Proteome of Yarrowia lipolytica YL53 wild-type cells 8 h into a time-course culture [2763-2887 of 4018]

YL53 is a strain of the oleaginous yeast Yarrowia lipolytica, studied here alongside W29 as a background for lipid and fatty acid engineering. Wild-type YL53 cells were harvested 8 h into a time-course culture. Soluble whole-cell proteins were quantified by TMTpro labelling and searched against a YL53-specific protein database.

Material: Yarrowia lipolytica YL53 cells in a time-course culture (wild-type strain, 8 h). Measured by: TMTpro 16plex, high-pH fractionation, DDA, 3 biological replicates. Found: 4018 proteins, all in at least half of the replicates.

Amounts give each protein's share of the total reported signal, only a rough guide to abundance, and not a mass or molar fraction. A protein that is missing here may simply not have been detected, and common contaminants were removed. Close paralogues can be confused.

• YALI_CBS10739_A000060.1 Note:Protein of unknown function  46 ppm
• YOS9 Note:Similar to YOS9 Protein OS-9 homolog (Yarrowia lipolytica (strain CLIB 122 / E 150))  45 ppm
• YALI_CBS10739_B006350.1 Note:Protein of unknown function  45 ppm
• YALI_CBS10739_C009020.1 Note:Protein of unknown function  45 ppm
• YALI_CBS10739_C004330.1 Note:Similar to ileS Isoleucine--tRNA ligase (Cyanothece sp. (strain PCC 7425 / ATCC 29141))  45 ppm
• YALI_CBS10739_A002170.1 Note:Similar to xanA Alpha-ketoglutarate-dependent xanthine dioxygenase xanA (Emericella nidulans)  45 ppm
• YALI_CBS10739_C003150.1 Note:Protein of unknown function  45 ppm
• YALI_CBS10739_F009510.1 Note:Protein of unknown function  45 ppm
• YALI_CBS10739_C008200.1 Note:Similar to YDR514C Uncharacterized protein YDR514C (Saccharomyces cerevisiae (strain ATCC 204508 / S288c))  45 ppm
• YALI_CBS10739_E000260.1 Note:Similar to chmp2a Charged multivesicular body protein 2a (Xenopus laevis)  45 ppm
• YALI_CBS10739_F002970.1 Note:Similar to criB MFS-type transporter criB (Aspergillus cristatus)  45 ppm
• YALI_CBS10739_A001530.1 Note:Similar to L1 Polarized growth protein L1 (Phoma sp. (strain ATCC 20986 / MF5453))  45 ppm
• YALI_CBS10739_E015740.1 Note:Similar to UTP23 rRNA-processing protein UTP23 (Saccharomyces cerevisiae (strain ATCC 204508 / S288c))  45 ppm
• YALI_CBS10739_B000490.1 Note:Similar to ALDH3A1 Aldehyde dehydrogenase, dimeric NADP-preferring (Canis lupus familiaris)  45 ppm
• YALI_CBS10739_A006650.1 Note:Similar to HOS3 Histone deacetylase HOS3 (Saccharomyces cerevisiae (strain ATCC 204508 / S288c))  45 ppm
• YALI_CBS10739_F001820.1 Note:Similar to uba3 NEDD8-activating enzyme E1 catalytic subunit (Dictyostelium discoideum)  45 ppm
• YALI_CBS10739_E014290.1 Note:Protein of unknown function  45 ppm
• YALI_CBS10739_E004140.1 Note:Similar to SPT10 Protein SPT10 (Saccharomyces cerevisiae (strain ATCC 204508 / S288c))  45 ppm
• YNG2 Note:Similar to YNG2 Chromatin modification-related protein YNG2 (Yarrowia lipolytica (strain CLIB 122 / E 150))  45 ppm
• RNY1 Note:Similar to RNY1 Ribonuclease T2-like (Yarrowia lipolytica (strain CLIB 122 / E 150))  44 ppm
• YALI_CBS10739_F007250.1 Note:Similar to IMP3 U3 small nucleolar ribonucleoprotein protein IMP3 (Saccharomyces cerevisiae (strain ATCC 204508 / S288c))  44 ppm
• YALI_CBS10739_F001040.1 Note:Protein of unknown function  44 ppm
• YALI_CBS10739_B006450.1 Note:Similar to Fitm2 Acyl-coenzyme A diphosphatase FITM2 (Mus musculus)  44 ppm
• YALI_CBS10739_B000160.1 Note:Protein of unknown function  44 ppm
• YALI_CBS10739_D005870.1 Note:Protein of unknown function  44 ppm
• YALI_CBS10739_E009260.1 Note:Similar to SPCC576.02 Uncharacterized protein C576.02 (Schizosaccharomyces pombe (strain 972 / ATCC 24843))  44 ppm
• YALI_CBS10739_B005690.1 Note:Similar to rio1 Serine/threonine-protein kinase rio1 (Dictyostelium discoideum)  44 ppm
• YALI_CBS10739_F007580.1 Note:Protein of unknown function  44 ppm
• YALI_CBS10739_E008880.1 Note:Protein of unknown function  44 ppm
• YALI_CBS10739_F002760.1 Note:Similar to TAF4 Transcription initiation factor TFIID subunit 4 (Eremothecium gossypii (strain ATCC 10895 / CBS 109.51 / FGSC 9923 / NRRL Y-1056))  44 ppm
• YALI_CBS10739_F009800.1 Note:Similar to COX19 Cytochrome c oxidase assembly protein COX19 (Eremothecium gossypii (strain ATCC 10895 / CBS 109.51 / FGSC 9923 / NRRL Y-1056))  44 ppm
• YALI_CBS10739_C012120.1 Note:Similar to SRB5 Mediator of RNA polymerase II transcription subunit 18 (Yarrowia lipolytica (strain CLIB 122 / E 150))  44 ppm
• YALI_CBS10739_D001290.1 Note:Similar to spg1 Septum-promoting GTP-binding protein 1 (Schizosaccharomyces pombe (strain 972 / ATCC 24843))  43 ppm
• YALI_CBS10739_D008130.1 Note:Protein of unknown function  43 ppm
• XPR2 Note:Similar to XPR2 Alkaline extracellular protease (Yarrowia lipolytica (strain CLIB 122 / E 150))  43 ppm
• MED9 Note:Protein of unknown function  43 ppm
• YALI_CBS10739_D000880.1 Note:Similar to EO 2-methylene-furan-3-one reductase (Solanum lycopersicum)  43 ppm
• YALI_CBS10739_A003240.1 Note:Similar to EMC4 ER membrane protein complex subunit 4 (Saccharomyces cerevisiae (strain ATCC 204508 / S288c))  43 ppm
• YALI_CBS10739_E015380.1 Note:Similar to omh4 O-glycoside alpha-1,2-mannosyltransferase homolog 4 (Schizosaccharomyces pombe (strain 972 / ATCC 24843))  43 ppm
• YALI_CBS10739_B004780.1 Note:Similar to OTU2 OTU domain-containing protein 2 (Saccharomyces cerevisiae (strain ATCC 204508 / S288c))  43 ppm
• YALI_CBS10739_E000180.1 Note:Protein of unknown function  43 ppm
• YALI_CBS10739_C007320.1 Note:Similar to DHR2 Probable ATP-dependent RNA helicase DHR2 (Saccharomyces cerevisiae (strain ATCC 204508 / S288c))  43 ppm
• YALI_CBS10739_E011210.1 Note:Similar to PTC7 Protein phosphatase 2C homolog 7, mitochondrial (Saccharomyces cerevisiae (strain ATCC 204508 / S288c))  43 ppm
• YALI_CBS10739_F007480.1 Note:Similar to AREA Nitrogen regulatory protein areA (Gibberella fujikuroi)  43 ppm
• YALI_CBS10739_D005370.1 Note:Similar to SPAC31A2.12 Arrestin domain-containing protein C31A2.12 (Schizosaccharomyces pombe (strain 972 / ATCC 24843))  43 ppm
• YALI_CBS10739_E003600.1 Note:Similar to MCY1 Putative mitochondrial cysteine synthase (Saccharomyces cerevisiae (strain ATCC 204508 / S288c))  43 ppm
• YALI_CBS10739_B001900.1 Note:Similar to acdh-11 Acyl-CoA dehydrogenase family member 11 (Caenorhabditis elegans)  43 ppm
• YALI_CBS10739_C008720.1 Note:Similar to DNAJC21 DnaJ homolog subfamily C member 21 (Bos taurus)  43 ppm
• YALI_CBS10739_C012160.1 Note:Similar to VTC1 Vacuolar transporter chaperone complex subunit 1 (Saccharomyces cerevisiae (strain ATCC 204508 / S288c))  43 ppm
• YALI_CBS10739_F004070.1 Note:Similar to ups1 Uroporphyrinogen-III synthase (Schizosaccharomyces pombe (strain 972 / ATCC 24843))  43 ppm
• YALI_CBS10739_F009810.1 Note:Protein of unknown function  43 ppm
• YALI_CBS10739_E004680.1 Note:Similar to MSC7 Putative aldehyde dehydrogenase-like protein YHR039C (Saccharomyces cerevisiae (strain ATCC 204508 / S288c))  43 ppm
• NBP35 Note:Similar to NBP35 Cytosolic Fe-S cluster assembly factor NBP35 (Yarrowia lipolytica (strain CLIB 122 / E 150))  43 ppm
• CWC26 Note:Similar to CWC26 Pre-mRNA-splicing factor CWC26 (Yarrowia lipolytica (strain CLIB 122 / E 150))  43 ppm
• YALI_CBS10739_A002440.1 Note:Similar to PDE2 3',5'-cyclic-nucleotide phosphodiesterase 2 (Saccharomyces cerevisiae (strain ATCC 204508 / S288c))  43 ppm
• YALI_CBS10739_F001250.1 Note:Similar to SPBC1703.11 OPA3-like protein (Schizosaccharomyces pombe (strain 972 / ATCC 24843))  43 ppm
• YALI_CBS10739_E013000.1 Note:Similar to NUS1 Dehydrodolichyl diphosphate synthase complex subunit NUS1 (Saccharomyces cerevisiae (strain ATCC 204508 / S288c))  43 ppm
• TRM5 Note:Similar to TRM5 tRNA (guanine(37)-N(1))-methyltransferase (Yarrowia lipolytica (strain CLIB 122 / E 150))  43 ppm
• YALI_CBS10739_C009360.1 Note:Similar to vps25 Vacuolar protein-sorting-associated protein 25 (Danio rerio)  43 ppm
• YALI_CBS10739_D010630.1 Note:Similar to SSO1 Protein SSO1 (Saccharomyces cerevisiae (strain ATCC 204508 / S288c))  42 ppm
• YALI_CBS10739_E008940.1 Note:Similar to PEP7 Vacuolar segregation protein PEP7 (Saccharomyces cerevisiae (strain ATCC 204508 / S288c))  42 ppm
• YALI_CBS10739_A002960.1 Note:Similar to pop1 WD repeat-containing protein pop1 (Schizosaccharomyces pombe (strain 972 / ATCC 24843))  42 ppm
• YALI_CBS10739_C008010.1 Note:Similar to RBBP4 Histone-binding protein RBBP4 (Bos taurus)  42 ppm
• YALI_CBS10739_E007540.1 Note:Similar to RQT4 RQC trigger complex subunit RQT4 (Saccharomyces cerevisiae (strain ATCC 204508 / S288c))  42 ppm
• rac1 Note:Similar to RAC1 Ras-related C3 botulinum toxin substrate 1 (Bos taurus)  42 ppm
• YALI_CBS10739_E012210.1 Note:Protein of unknown function  42 ppm
• YALI_CBS10739_D007870.1 Note:Protein of unknown function  42 ppm
• YALI_CBS10739_E001760.1 Note:Similar to SPAC3H5.08c Uncharacterized WD repeat-containing protein C3H5.08c (Schizosaccharomyces pombe (strain 972 / ATCC 24843))  42 ppm
• YALI_CBS10739_E002900.1 Note:Similar to HSL1 Serine/threonine-protein kinase HSL1 (Candida albicans (strain SC5314 / ATCC MYA-2876))  42 ppm
• YALI_CBS10739_C008580.1 Note:Similar to CAC2 Chromatin assembly factor 1 subunit B (Saccharomyces cerevisiae (strain ATCC 204508 / S288c))  42 ppm
• YALI_CBS10739_C002020.1 Note:Similar to SPCC569.07 Aromatic amino acid aminotransferase C569.07 (Schizosaccharomyces pombe (strain 972 / ATCC 24843))  42 ppm
• YALI_CBS10739_D002970.1 Note:Similar to DDL FHA domain-containing protein DDL (Arabidopsis thaliana)  42 ppm
• YALI_CBS10739_D003580.1 Note:Protein of unknown function  42 ppm
• YALI_CBS10739_D001380.1 Note:Similar to PHO2 Acid phosphatase (Yarrowia lipolytica (strain CLIB 122 / E 150))  42 ppm
• YALI_CBS10739_C012010.1 Note:Similar to tbp1 TATA-box-binding protein (Schizosaccharomyces pombe (strain 972 / ATCC 24843))  42 ppm
• YALI_CBS10739_F002530.1 Note:Similar to NOP12 Nucleolar protein 12 (Yarrowia lipolytica (strain CLIB 122 / E 150))  42 ppm
• NTE1 Note:Similar to NTE1 Lysophospholipase NTE1 (Yarrowia lipolytica (strain CLIB 122 / E 150))  42 ppm
• YALI_CBS10739_A003890.1 Note:Protein of unknown function  42 ppm
• YALI_CBS10739_E001950.1 Note:Similar to lvs1 Beige protein homolog 1 (Schizosaccharomyces pombe (strain 972 / ATCC 24843))  42 ppm
• YALI_CBS10739_C003190.1 Note:Similar to MAK16 Protein MAK16 (Saccharomyces cerevisiae (strain ATCC 204508 / S288c))  42 ppm
• YALI_CBS10739_F004520.1 Note:Protein of unknown function  41 ppm
• YALI_CBS10739_F008510.1 Note:Similar to FAR8 Factor arrest protein 8 (Saccharomyces cerevisiae (strain ATCC 204508 / S288c))  41 ppm
• YALI_CBS10739_E011300.1 Note:Similar to DDB_G0293552 UPF0652 protein (Dictyostelium discoideum)  41 ppm
• YALI_CBS10739_C011520.1 Note:Protein of unknown function  41 ppm
• YALI_CBS10739_D009480.1 Note:Protein of unknown function  41 ppm
• YALI_CBS10739_C002920.1 Note:Similar to GDT1 Divalent cation/proton antiporter GDT1 (Saccharomyces cerevisiae (strain ATCC 204508 / S288c))  41 ppm
• RRI1 Note:Similar to RRI1 COP9 signalosome complex subunit 5 (Yarrowia lipolytica (strain CLIB 122 / E 150))  41 ppm
• YAS1 Note:Protein of unknown function  41 ppm
• YALI_CBS10739_C000230.1 Note:Protein of unknown function  41 ppm
• YALI_CBS10739_C001150.1 Note:Protein of unknown function  41 ppm
• YALI_CBS10739_C009250.1 Note:Similar to mcm6 DNA replication licensing factor mcm6 (Schizosaccharomyces pombe (strain 972 / ATCC 24843))  41 ppm
• YALI_CBS10739_D000770.1 Note:Similar to RMD8 Sporulation protein RMD8 (Saccharomyces cerevisiae (strain ATCC 204508 / S288c))  41 ppm
• YALI_CBS10739_A000180.1 Note:Protein of unknown function  41 ppm
• YALI_CBS10739_F009260.1 Note:Protein of unknown function  41 ppm
• YALI_CBS10739_E010270.1 Note:Similar to HDA1 Histone deacetylase HDA1 (Saccharomyces cerevisiae (strain ATCC 204508 / S288c))  41 ppm
• YALI_CBS10739_D006340.1 Note:Similar to SPBC24C6.03 Probable proline--tRNA ligase, mitochondrial (Schizosaccharomyces pombe (strain 972 / ATCC 24843))  41 ppm
• YALI_CBS10739_F004710.1 Note:Similar to SIF2 SIR4-interacting protein SIF2 (Saccharomyces cerevisiae (strain ATCC 204508 / S288c))  41 ppm
• YALI_CBS10739_E007770.1 Note:Similar to tesB Acyl-CoA thioesterase 2 (Escherichia coli O157:H7)  41 ppm
• YALI_CBS10739_E001200.1 Note:Similar to Y14 RNA-binding protein Y14 (Arabidopsis thaliana)  41 ppm
• YALI_CBS10739_C004970.1 Note:Similar to UGO1 Mitochondrial fusion and transport protein UGO1 (Saccharomyces cerevisiae (strain ATCC 204508 / S288c))  41 ppm
• YALI_CBS10739_C007330.1 Note:Protein of unknown function  41 ppm
• YALI_CBS10739_E005050.1 Note:Similar to rgf3 Rho1 guanine nucleotide exchange factor 3 (Schizosaccharomyces pombe (strain 972 / ATCC 24843))  41 ppm
• YALI_CBS10739_B002290.1 Note:Similar to apm2 AP-2 complex subunit mu (Dictyostelium discoideum)  41 ppm
• YALI_CBS10739_E001900.1 Note:Similar to DNF3 Probable phospholipid-transporting ATPase DNF3 (Saccharomyces cerevisiae (strain ATCC 204508 / S288c))  41 ppm
• YALI_CBS10739_F005410.1 Note:Similar to ZDS1 Protein ZDS1 (Saccharomyces cerevisiae (strain ATCC 204508 / S288c))  41 ppm
• YALI_CBS10739_D000010.1 Note:Similar to araE Arabinose-proton symporter (Klebsiella oxytoca)  40 ppm
• YALI_CBS10739_D004250.1 Note:Similar to GTR2 GTP-binding protein GTR2 (Saccharomyces cerevisiae (strain ATCC 204508 / S288c))  40 ppm
• YALI_CBS10739_E015210.1 Note:Similar to NBP2 NAP1-binding protein 2 (Saccharomyces cerevisiae (strain ATCC 204508 / S288c))  40 ppm
• YALI_CBS10739_F004460.1 Note:Similar to RSN1 Uncharacterized protein RSN1 (Saccharomyces cerevisiae (strain ATCC 204508 / S288c))  40 ppm
• YALI_CBS10739_E012180.1 Note:Similar to IRS4 Increased rDNA silencing protein 4 (Yarrowia lipolytica (strain CLIB 122 / E 150))  40 ppm
• YALI_CBS10739_F009570.1 Note:Similar to KIC1 Serine/threonine-protein kinase KIC1 (Saccharomyces cerevisiae (strain ATCC 204508 / S288c))  40 ppm
• YALI_CBS10739_E004180.1 Note:Similar to COX11 Cytochrome c oxidase assembly protein COX11, mitochondrial (Saccharomyces cerevisiae (strain ATCC 204508 / S288c))  40 ppm
• UBC2 Note:Similar to UBC2 Ubiquitin-conjugating enzyme E2 2 (Yarrowia lipolytica (strain CLIB 122 / E 150))  40 ppm
• YALI_CBS10739_C010480.1 Note:Similar to sry1 Serine racemase (Schizosaccharomyces pombe (strain 972 / ATCC 24843))  40 ppm
• YALI_CBS10739_B004910.1 Note:Protein of unknown function  40 ppm
• YALI_CBS10739_D001240.1 Note:Similar to ARL3 ADP-ribosylation factor-like protein 3 (Saccharomyces cerevisiae (strain ATCC 204508 / S288c))  40 ppm
• YALI_CBS10739_E013030.1 Note:Similar to SPAC4G8.07c tRNA (uracil(54)-C(5))-methyltransferase (Schizosaccharomyces pombe (strain 972 / ATCC 24843))  40 ppm
• YALI_CBS10739_E015230.1 Note:Protein of unknown function  40 ppm
• YALI_CBS10739_C011540.1 Note:Similar to IFM1 Translation initiation factor IF-2, mitochondrial (Saccharomyces cerevisiae (strain ATCC 204508 / S288c))  40 ppm
• YALI_CBS10739_A001810.1 Note:Similar to RCL1 RNA 3'-terminal phosphate cyclase-like protein (Saccharomyces cerevisiae (strain ATCC 204508 / S288c))  40 ppm
• YALI_CBS10739_E005200.1 Note:Similar to choC Phosphatidyl-N-methylethanolamine N-methyltransferase (Emericella nidulans (strain FGSC A4 / ATCC 38163 / CBS 112.46 / NRRL 194 / M139))  40 ppm
• YALI_CBS10739_E009630.1 Note:Similar to PEP5 E3 ubiquitin-protein ligase PEP5 (Saccharomyces cerevisiae (strain ATCC 204508 / S288c))  40 ppm
• YALI_CBS10739_B004090.1 Note:Protein of unknown function  40 ppm
• CEG1 Note:Similar to CEG1 mRNA-capping enzyme subunit alpha (Yarrowia lipolytica (strain CLIB 122 / E 150))  39 ppm
• YALI_CBS10739_F008830.1 Note:Similar to PRS2 Ribose-phosphate pyrophosphokinase 2 (Saccharomyces cerevisiae (strain ATCC 204508 / S288c))  39 ppm